== PACS1 – phosphofurin acidic cluster sorting protein 1 in Equus caballus ==

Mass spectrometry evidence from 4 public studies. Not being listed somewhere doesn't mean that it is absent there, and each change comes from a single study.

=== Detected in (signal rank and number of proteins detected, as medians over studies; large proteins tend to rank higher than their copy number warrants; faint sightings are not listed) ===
left atrium	no. 1400 of 3500 (2 studies, 1200 to 1500)
right ventricle	no. 1600 of 4600 (1 study)
right atrium	no. 1600 of 4800 (1 study)
myofibroblasts	no. 1500 of 3200 (1 study)
left ventricle	no. 1800 of 4500 (1 study)
common digital extensor tendon	no. 2600 of 3800 (1 study)
deep digital flexor tendon	no. 2700 of 3900 (1 study)
superficial digital flexor tendon	no. 3000 of 4600 (1 study)